## Tanc2 Protein TANC2 in Rattus norvegicus

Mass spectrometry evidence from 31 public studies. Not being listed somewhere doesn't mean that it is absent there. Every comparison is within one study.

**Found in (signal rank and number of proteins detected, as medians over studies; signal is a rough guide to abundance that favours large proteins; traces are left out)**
- submandibular gland	rank 680 of 4700 (1 study)
- lateral septum	rank 710 of 3800 (1 study)
- medial amygdala	rank 1100 of 4500 (1 study)
- medial prefrontal cortex	rank 1400 of 4500 (1 study)
- nucleus accumbens	rank 1700 of 5900 (2 studies, 1500 to 1900)
- frontal cortex	rank 1900 of 5800 (2 studies, 790 to 2900)
- brain	rank 1600 of 3900 (3 studies, 600 to 3100)
- spinal cord	rank 2200 of 6200 (3 studies, 1400 to 3400)
- hippocampus	rank 2200 of 4800 (7 studies, 1200 to 3000)
- cortical neurons	rank 2300 of 4700 (1 study)
- neocortex	rank 1900 of 3300 (1 study)
- NR8383 cells	rank 3000 of 6000 (1 study)
- cerebellar white matter	rank 2900 of 4900 (1 study)
- cultured neuronal cells	rank 3500 of 6300 (1 study)
- cerebellum molecular layer	rank 3300 of 5100 (1 study)
- primitive heart tube	rank 3900 of 7100 (1 study)
- neurointermediate lobe of pituitary	rank 4800 of 7400 (2 studies, 4400 to 5200)
- INS-1E cells	rank 6100 of 10000 (1 study)

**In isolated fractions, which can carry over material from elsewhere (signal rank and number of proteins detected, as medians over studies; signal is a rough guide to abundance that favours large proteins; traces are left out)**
- cultured neurons, membranes	rank 330 of 2300 (1 study)
- frontal cortex, synaptosomes	rank 620 of 6700 (1 study)

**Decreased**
- MCAO with 14 days reperfusion vs sham — right cerebral cortex of adult rats — 1.5x (n=4)

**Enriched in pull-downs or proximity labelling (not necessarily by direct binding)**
- wild-type 14-3-3 pull-down vs K49E mutant 14-3-3 pull-down, both with vehicle — GST-14-3-3 epsilon pull-downs from cortical neuron lysate of embryonic rats — quantified only in WT vehicle (n=3)

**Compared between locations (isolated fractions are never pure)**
- nucleus vs total lysate — Rattus norvegicus INS-1E cells — 2.4x higher (n=3)

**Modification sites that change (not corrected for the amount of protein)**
- S1742 phosphorylation (F1LTE0): aripiprazole vs untreated — differentiated rat L6 myotubes — 2.3x lower (n=4)
- S1746 phosphorylation (F1LTE0): aripiprazole vs untreated — differentiated rat L6 myotubes — 2.3x lower (n=4)
- S238 phosphorylation (F1LTE0): hyperosmotic stress vs untreated — differentiated rat L6 myotubes — 4.9x lower (n=3)